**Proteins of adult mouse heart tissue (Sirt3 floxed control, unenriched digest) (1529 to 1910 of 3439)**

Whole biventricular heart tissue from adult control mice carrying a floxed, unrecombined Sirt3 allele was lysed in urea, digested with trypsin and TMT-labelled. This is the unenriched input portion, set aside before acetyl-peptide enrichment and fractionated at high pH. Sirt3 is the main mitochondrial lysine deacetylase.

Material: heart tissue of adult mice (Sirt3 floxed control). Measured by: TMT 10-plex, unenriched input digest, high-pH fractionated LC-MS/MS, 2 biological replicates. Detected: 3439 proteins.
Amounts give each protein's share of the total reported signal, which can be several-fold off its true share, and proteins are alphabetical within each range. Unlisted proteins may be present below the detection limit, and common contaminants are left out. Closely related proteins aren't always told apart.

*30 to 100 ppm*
RIKEN cDNA 2310061I04 gene (2310061I04Rik); ATP-dependent translocase ABCB1 (Abcb1a); Actin-binding LIM protein 2 (Ablim2); Costars family protein ABRACL (Abracl); Acetyl-CoA carboxylase 1 (Acaca/Acacb); Angiotensin-converting enzyme (Ace); ATP-citrate synthase (Acly); Peroxisomal acyl-coenzyme A oxidase 3 (Acox3); Actin-related protein 10 (Actr10); N-acyl-aromatic-L-amino acid amidohydrolase (carboxylate-forming) (Acy3); ADAMTS-like 5 (Adamtsl5); Adiponectin (Adipoq); Aminoacyl tRNA synthase complex-interacting multifunctional protein 2 (Aimp2); Protein AMBP (Ambp); AMP deaminase 3 (Ampd3); AP-2 complex subunit alpha-1 (Ap2a1); Adipocyte plasma membrane-associated protein (Apmap); DCC-interacting protein 13-alpha (Appl1).
Rho GTPase-activating protein 1 (Arhgap1); Rho GDP-dissociation inhibitor 2 (Arhgdib); Actin-related protein 2/3 complex subunit 1B (Arpc1b); Atlastin-2 (Atl2); Plasma membrane calcium-transporting ATPase 1 (Atp2b1); Plasma membrane calcium-transporting ATPase 4 (Atp2b4/Atp2b1); V-type proton ATPase 116 kDa subunit a 1 (Atp6v0a1); V-type proton ATPase subunit C 1 (Atp6v1c1); Beta-2-microglobulin (B2m); B-cell receptor-associated protein 29 (Bcap29); BolA-like protein 1 (Bola1); Bisphosphoglycerate mutase (Bpgm); BRO1 domain-containing protein BROX (Brox); Basic leucine zipper and W2 domain-containing protein 1 (Bzw1); Complement component C8 alpha chain (C8a); Complement component C8 beta chain (C8b); Voltage-dependent L-type calcium channel subunit beta-2 (Cacnb2); Calcyclin-binding protein (Cacybp).
Calcium/calmodulin-dependent protein kinase type 1 (Camk1); Calpain-1 catalytic subunit (Capn1); Cbx3 protein (Cbx3); PAT complex subunit CCDC47 (Ccdc47); CD151 antigen (Cd151); Complement component C1q receptor (Cd93); Hsp90 co-chaperone Cdc37-like 1 (Cdc37l1); Cadherin-5 (Cdh5); Mitochondrial intermembrane space import and assembly protein 40 (Chchd4); Coiled-coil-helix-coiled-coil-helix domain-containing protein 7 (Chchd7); Charged multivesicular body protein 3 (Chmp3); CLIP-associating protein 2 (Clasp2); Chloride intracellular channel protein 5 (Clic5/Clic1/Clic4); CAP-Gly domain-containing linker protein 2 (Clip2); N-acylneuraminate cytidylyltransferase (Cmas); Calponin-2 (Cnn2/Cnn1/Cnn3); Cytochrome c oxidase assembly factor 3 homolog, mitochondrial (Coa3); Collagen alpha-1(IV) chain (Col4a1).
COP9 signalosome complex subunit 5 (Cops5); COP9 signalosome complex subunit 6 (Cops6); COP9 signalosome complex subunit 7a (Cops7a); Cytochrome c oxidase subunit 7A-related protein, mitochondrial (Cox7a2l); Oxygen-dependent coproporphyrinogen-III oxidase, mitochondrial (Cpox); Cold shock domain-containing protein E1 (Csde1); Pro-cathepsin H (Ctsh); Src substrate cortactin (Cttn); Cullin-3 (Cul3); Protein CutA (Cuta); NADH-cytochrome b5 reductase 1 (Cyb5r1); 28S ribosomal protein S29, mitochondrial (Dap3); Aspartate--tRNA ligase, mitochondrial (Dars2); m7GpppX diphosphatase (Dcps); Deoxyguanosine kinase, mitochondrial (Dguok); Dihydroorotate dehydrogenase (quinone), mitochondrial (Dhodh); Dehydrogenase/reductase SDR family member 1 (Dhrs1); Dehydrogenase/reductase SDR family member 7 (Dhrs7).
Dehydrogenase/reductase SDR family member 7B (Dhrs7b); DnaJ homolog subfamily A member 1 (Dnaja1); DnaJ homolog subfamily C member 28 (Dnajc28); DnaJ homolog subfamily C member 5 (Dnajc5); DnaJ homolog subfamily C member 7 (Dnajc7); Cytoplasmic dynein 1 intermediate chain 2 (Dync1i2); Cytoplasmic dynein 1 light intermediate chain 2 (Dync1li2); Ethylmalonyl-CoA decarboxylase (Echdc1); Endothelial differentiation-related factor 1 (Edf1); Eukaryotic translation initiation factor 1A (Eif1a); Eukaryotic translation initiation factor 2A (Eif2a); Eukaryotic translation initiation factor 3 subunit D (Eif3d); ELAV-like protein 1 (Elavl1); Elongin-C (Eloc); ER membrane protein complex subunit 1 (Emc1); Bis(5'-adenosyl)-triphosphatase enpp4 (Enpp4); Ectonucleoside triphosphate diphosphohydrolase 1 (Entpd1); Ectonucleoside triphosphate diphosphohydrolase 2 (Entpd2).
Enhancer of rudimentary homolog (Erh); Erlin-2 (Erlin2); Extended synaptotagmin-2 (Esyt2); Eukaryotic peptide chain release factor subunit 1 (Etf1); Protein FAM114A2 (Fam114a2); Redox-regulatory protein FAM213A (Fam213a); NADPH:adrenodoxin oxidoreductase, mitochondrial (Fdxr); FH1/FH2 domain-containing protein 3 (Fhod3); Filamin-A-interacting protein 1 (Filip1); Peptidyl-prolyl cis-trans isomerase FKBP8 (Fkbp8); Protein flightless-1 homolog (Flii); Fructosamine-3-kinase (Fn3k); Ras GTPase-activating protein-binding protein 2 (G3bp2/G3bp1); Glucose-6-phosphate 1-dehydrogenase X (G6pdx); Large ribosomal subunit protein mL64 (Gadd45gip1); Guanylate-binding protein 2 (Gbp2); Glycine cleavage system H protein, mitochondrial (Gcsh); Guanine deaminase (Gda).
ATPase GET3 (Get3); Glutaminase kidney isoform, mitochondrial (Gls); Predicted gene, 27029 (Gm27029); Predicted pseudogene 5580 (Gm5580); Glia maturation factor beta (Gmfb); Guanine nucleotide-binding protein G(o) subunit alpha (Gnao1/Gnai2); Guanine nucleotide-binding protein G(I)/G(S)/G(O) subunit gamma-5 (Gng5); Golgi reassembly-stacking protein 2 (Gorasp2); Glycerol-3-phosphate acyltransferase 1, mitochondrial (Gpam); G-rich sequence factor 1 (Grsf1); Glycogen synthase kinase-3 alpha (Gsk3a/Aak1); Glutathione S-transferase theta-1 (Gstt1); Guanylate kinase (Guk1); H-2 class I histocompatibility antigen, D-B alpha chain (H2-D1); Histone H2AX (H2ax); Histidine--tRNA ligase, mitochondrial (Hars2); E3 ubiquitin-protein ligase HECTD1 (Hectd1); High mobility group protein HMG-I/HMG-Y (Hmga1).
Non-histone chromosomal protein HMG-14 (Hmgn1); Histamine N-methyltransferase (Hnmt); Hypoxanthine-guanine phosphoribosyltransferase (Hprt1); Iron-sulfur cluster co-chaperone protein HscB, mitochondrial (Hscb); Heat shock-related 70 kDa protein 2 (Hspa2); Oxidoreductase HTATIP2 (Htatip2); Immunoglobulin-binding protein 1 (Igbp1); Immunoglobulin heavy variable 1-31 (Ighv1-31); Immunoglobulin heavy variable 1-82 (Ighv1-82); Integrin-linked kinase-associated serine/threonine phosphatase 2C (Ilkap); Indolethylamine N-methyltransferase (Inmt); Inositol polyphosphate 1-phosphatase (Inpp1); Immunity-related GTPase family M protein 1 (Irgm1); Inter-alpha trypsin inhibitor, heavy chain 2 (Itih2); Inosine triphosphate pyrophosphatase (Itpa); Inositol 1,4,5-trisphosphate-gated calcium channel ITPR2 (Itpr2/Rpl19/Itpr3/…); Junctophilin-1 (Jph1); KN motif and ankyrin repeat domain-containing protein 2 (Kank2).
Keratin, type I cytoskeletal 18 (Krt18); Ragulator complex protein LAMTOR1 (Lamtor1); Ragulator complex protein LAMTOR3 (Lamtor3); Glutathione S-transferase LANCL1 (Lancl1); Lysocardiolipin acyltransferase 1 (Lclat1); Legumain (Lgmn); Protein lin-7 homolog C (Lin7c/Rilp); Endoplasmic reticulum junction formation protein lunapark (Lnpk); Lipoma-preferred partner homolog (Lpp); Leucine-rich repeat-containing protein 59 (Lrrc59); Leucine-rich repeat flightless-interacting protein 2 (Lrrfip2); Putative RNA-binding protein Luc7-like 2 (Luc7l2); LYR motif-containing protein 4 (Lyrm4); Mitogen-activated protein kinase 12 (Mapk12/Mylk3/Mapk14/…); Mitogen-activated protein kinase 14 (Mapk14); Mitogen-activated protein kinase 9 (Mapk9); Malonyl-CoA-acyl carrier protein transacylase, mitochondrial (Mcat); Methylmalonyl-CoA epimerase, mitochondrial (Mcee).
Methyl-CpG-binding protein 2 (Mecp2); Methionine aminopeptidase 1 (Metap1); MCG20149, isoform CRA_a (Mettl7a1); Lactadherin (Mfge8); Glutathione S-transferase 3, mitochondrial (Mgst3); MICOS complex subunit Mic10 (Micos10); Migration and invasion enhancer 1 (Mien1); Protein MIX23 (Mix23); Methylthioribose-1-phosphate isomerase (Mri1); Large ribosomal subunit protein uL10m (Mrpl10); Large ribosomal subunit protein uL13m (Mrpl13); Large ribosomal subunit protein uL16m (Mrpl16); Large ribosomal subunit protein uL24m (Mrpl24); Large ribosomal subunit protein bL28m (Mrpl28); Large ribosomal subunit protein uL30m (Mrpl30); Large ribosomal subunit protein bL32m (Mrpl32); Large ribosomal subunit protein mL38 (Mrpl38); Large ribosomal subunit protein uL4m (Mrpl4).
39S ribosomal protein L43, mitochondrial (Mrpl43); 39S ribosomal protein L48, mitochondrial (Mrpl48); Large ribosomal subunit protein mL55 (Mrpl55); 28S ribosomal protein S10, mitochondrial (Mrps10); Small ribosomal subunit protein uS12m (Mrps12); Small ribosomal subunit protein mS25 (Mrps25); Large ribosomal subunit protein mL65 (Mrps30); Small ribosomal subunit protein mS31 (Mrps31); Small ribosomal subunit protein mS34 (Mrps34); Methionine-R-sulfoxide reductase B3, mitochondrial (Msrb3); Cytochrome b (Mt-Cyb); Mitochondrial carrier homolog 1 (Mtch1); Translation initiation factor IF-2, mitochondrial (Mtif2); Mitoregulin (Mtln); Myotubularin (Mtm1); Myotrophin (Mtpn); Major urinary protein 2 (Mup2); Myosin, heavy polypeptide 13, skeletal muscle (Myh13).
Myosin light chain kinase 3 (Mylk3); Myosin XVIIIb (Myo18b); Myo1b protein (Myo1b); Unconventional myosin-IXb (Myo9b/Abhd11); NEDD8-activating enzyme E1 regulatory subunit (Nae1); Nucleosome assembly protein 1-like 1 (Nap1l1); Gamma-soluble NSF attachment protein (Napg); Nicotinate phosphoribosyltransferase (Naprt); Protein NDRG1 (Ndrg1); NADH dehydrogenase [ubiquinone] 1 alpha subcomplex subunit 1 (Ndufa1); NADH dehydrogenase [ubiquinone] 1 alpha subcomplex assembly factor 3 (Ndufaf3); NADH dehydrogenase [ubiquinone] 1 beta subcomplex subunit 2, mitochondrial (Ndufb2); Serine/threonine-protein kinase Nek7 (Nek7); Neudesin (Nenf); NHL repeat-containing protein 2 (Nhlrc2); Deaminated glutathione amidase (Nit1); Neurolysin, mitochondrial (Nln); Probable aminopeptidase NPEPL1 (Npepl1).
Neuropilin-1 (Nrp1); Cytosolic 5'-nucleotidase 1A (Nt5c1a); Cytosolic purine 5'-nucleotidase (Nt5c2); Nucleobindin-1 (Nucb1); Acyl-coenzyme A diphosphatase NUDT19 (Nudt19); Diphosphoinositol polyphosphate phosphohydrolase 1 (Nudt3/Tmem214); Peroxisomal coenzyme A diphosphatase NUDT7 (Nudt7); Mitochondrial coenzyme A diphosphatase NUDT8 (Nudt8); Nucleoporin NUP188 (Nup188/Ndufa7); Nuclear pore complex protein Nup93 (Nup93); Obscurin-like protein 1 (Obsl1); Mimecan (Ogn); UDP-N-acetylglucosamine--peptide N-acetylglucosaminyltransferase 110 kDa subunit (Ogt); Metalloendopeptidase OMA1, mitochondrial (Oma1); Alpha-1-acid glycoprotein 1 (Orm1); Mitochondrial inner membrane protein OXA1L (Oxa1l); Oxidoreductase-like domain-containing protein 1 (Oxld1); 3-oxoacyl-[acyl-carrier-protein] synthase, mitochondrial (Oxsm).
Serine/threonine-protein kinase PAK 2 (Pak2); Protein PALS2 (Pals2); Presenilin-associated rhomboid-like protein, mitochondrial (Parl); Poly [ADP-ribose] polymerase (Parp1); Prenylcysteine oxidase 1 (Pcyox1); Choline-phosphate cytidylyltransferase A (Pcyt1a); Ethanolamine-phosphate cytidylyltransferase (Pcyt2); Pyridoxal kinase (Pdxk); Prefoldin 1 (Pfdn1); Prefoldin subunit 4 (Pfdn4); Membrane-associated progesterone receptor component 2 (Pgrmc2); Phytanoyl-CoA dioxygenase domain-containing protein 1 (Phyhd1); 1-phosphatidylinositol 4,5-bisphosphate phosphodiesterase delta-1 (Plcd1); Podocalyxin (Podxl); Polymerase delta-interacting protein 2 (Poldip2); Popeye domain-containing protein 1 (Popdc1); Periostin (Postn); Phosphopantothenate--cysteine ligase (Ppcs).
Protein phosphatase Mn(2+)-dependent 1K (Ppm1k); Serine/threonine-protein phosphatase PP1-beta catalytic subunit (Ppp1cb); Serine/threonine-protein phosphatase 2A 55 kDa regulatory subunit B delta isoform (Ppp2r2d/Ppp2r2a); Guanine nucleotide-exchange factor SEC12 (Preb); 5'-AMP-activated protein kinase catalytic subunit alpha-2 (Prkaa2); 5'-AMP-activated protein kinase subunit beta-2 (Prkab2); Protein arginine N-methyltransferase 1 (Prmt1); Protein arginine N-methyltransferase 5 (Prmt5); Proline-rich basic protein 1 (Prob1); Pre-mRNA-processing factor 19 (Prpf19); Exopolyphosphatase PRUNE1 (Prune1); Proteasome subunit beta type-1 (Psmb1); Proteasome subunit beta type-3 (Psmb3); Proteasome subunit beta type-4 (Psmb4); Proteasome subunit beta type-6 (Psmb6); 26S proteasome non-ATPase regulatory subunit 5 (Psmd5); 26S proteasome non-ATPase regulatory subunit 7 (Psmd7); 26S proteasome non-ATPase regulatory subunit 9 (Psmd9).
Proteasome activator complex subunit 2 (Psme2); Parathymosin (Ptms); Serine/threonine-protein phosphatase 2A activator (Ptpa); Peroxisomal membrane protein 2 (Pxmp2); Paxillin (Pxn); Apoptosis-associated speck-like protein containing a CARD (Pycard); UPF0598 protein C8orf82 homolog (Q8VE95); KH domain-containing RNA-binding protein QKI (Qki); Queuosine 5'-phosphate N-glycosylase/hydrolase (QNG1); Glutamyl-tRNA(Gln) amidotransferase subunit A, mitochondrial (Qrsl1); Ras-related protein Rab-21 (Rab21); Ras-related protein Rab-35 (Rab35); Ras-related protein Rab-5B (Rab5b); Ras-related protein Rab-5C (Rab5c); Ras-related protein Ral-A (Rala); Ras-related protein Ral-B (Ralb/Rala); RNA-binding protein Raly (Raly); Ran-specific GTPase-activating protein (Ranbp1).
Serine hydrolase RBBP9 (Rbbp9); RNA-binding protein 39 (Rbm39); Retinol-binding protein 1 (Rbp1); RNA-binding protein with multiple splicing (Rbpms); Retinol dehydrogenase 14 (Rdh14); Protein RER1 (Rer1); Mitochondrial Rho GTPase 1 (Rhot1/Rhot2); Aminopeptidase B (Rnpep); Rho-associated protein kinase 1 (Rock1); Large ribosomal subunit protein eL14 (Rpl14); Large ribosomal subunit protein eL29 (Rpl29); Small ribosomal subunit protein eS26 (Rps26); Ubiquitin-ribosomal protein eS31 fusion protein (Rps27a); Small ribosomal subunit protein eS27-like (Rps27l/Rps27); Reticulon-2 (Rtn2); RUN and FYVE domain-containing protein 1 (Rufy1); GTP-binding protein SAR1a (Sar1a); Serine--tRNA ligase, mitochondrial (Sars2).
Sec1 family domain-containing protein 1 (Scfd1); Protein SCO1 homolog, mitochondrial (Sco1); Succinate dehydrogenase cytochrome b560 subunit, mitochondrial (Sdhc); Succinate dehydrogenase [ubiquinone] cytochrome b small subunit, mitochondrial (Sdhd); Serine (Or cysteine) peptidase inhibitor, clade A, member 3N, isoform CRA_a (Serpina3n); Heparin cofactor 2 (Serpind1); Splicing factor 3B subunit 1 (Sf3b1); Adapter Sh3bgrl (Sh3bgrl); SH3 domain-binding glutamic acid-rich-like protein 3 (Sh3bgrl3); SH3 domain-containing kinase-binding protein 1 (Sh3kbp1); NAD-dependent protein deacetylase sirtuin-2 (Sirt2); NAD-dependent protein deacetylase sirtuin-3 (Sirt3); Small integral membrane protein 12 (Smim12); Spermine synthase (Sms); U5 small nuclear ribonucleoprotein 200 kDa helicase (Snrnp200); U1 small nuclear ribonucleoprotein 70 kDa (Snrnp70); U1 small nuclear ribonucleoprotein A (Snrpa); Small nuclear ribonucleoprotein Sm D2 (Snrpd2).
Beta-2-syntrophin (Sntb2); Sorting nexin 3, isoform CRA_b (Snx3); Spartin (Spart); Signal recognition particle receptor subunit alpha (Srpra); Serine/arginine-rich-splicing factor 1 (Srsf1); Serine/arginine-rich splicing factor 2 (Srsf2); Signal transducer and activator of transcription 5B (Stat5b/Stat5a); Stomatin-like protein 2, mitochondrial (Stoml2); Striatin-3 (Strn3/Strn); Syntaxin-7 (Stx7); Syntaxin-binding protein 3 (Stxbp3); Activated RNA polymerase II transcriptional coactivator p15 (Sub1); Protein SGT1 homolog (Sugt1); SUN domain-containing protein 1 (Sun1); Synaptophysin-like protein 1 (Sypl1); Phosphatidate cytidylyltransferase, mitochondrial (Tamm41); Threonine--tRNA ligase 1, cytoplasmic (Tars1); TBC1 domain family member 4 (Tbc1d4).
Treacle protein (Tcof1); Trans-2,3-enoyl-CoA reductase-like (Tecrl); Transcription elongation factor, mitochondrial (Tefm); TFG protein (Tfg); Transferrin receptor protein 1 (Tfrc); Acyl-coenzyme A thioesterase THEM4 (Them4); Fructose-2,6-bisphosphatase TIGAR (Tigar); Mitochondrial import inner membrane translocase subunit Tim21 (Timm21); Complex I assembly factor TIMMDC1, mitochondrial (Timmdc1); Tubulointerstitial nephritis antigen-like (Tinagl1); Tropomodulin-4 (Tmod4); Lamina-associated polypeptide 2, isoforms beta/delta/epsilon/gamma (Tmpo); Thioredoxin-related transmembrane protein 2 (Tmx2); Transportin-1 (Tnpo1); Toll-interacting protein (Tollip); TOM1-like protein 2 (Tom1l2); Tripeptidyl-peptidase 1 (Tpp1); Transformer-2 protein homolog beta (Tra2b).
TP53-regulated inhibitor of apoptosis 1 (Triap1); Transcription intermediary factor 1-beta (Trim28); CCA tRNA nucleotidyltransferase 1, mitochondrial (Trnt1); Tumor susceptibility gene 101 protein (Tsg101); Tetratricopeptide repeat protein 19, mitochondrial (Ttc19); Thioredoxin domain-containing protein 17 (Txndc17); Thioredoxin-like protein 1 (Txnl1); E3 ubiquitin-protein ligase UBR4 (Ubr4); Ubiquitin carboxyl-terminal hydrolase isozyme L1 (Uchl1); Ubiquitin recognition factor in ER-associated degradation protein 1 (Ufd1); UDP-glucose:glycoprotein glucosyltransferase 1 (Uggt1); Vesicle-associated membrane protein 3 (Vamp3); Valine--tRNA ligase, mitochondrial (Vars2); Synaptic vesicle membrane protein VAT-1 homolog (Vat1); Very low-density lipoprotein receptor (Vldlr); Intermembrane lipid transfer protein VPS13C (Vps13c); von Willebrand factor A domain-containing protein 1 (Vwa1); WW domain-binding protein 2 (Wbp2).
Tyrosine--tRNA ligase, mitochondrial (Yars2); Y-box-binding protein 1 (Ybx1); Synaptobrevin homolog YKT6 (Ykt6); Zyxin (Zyx).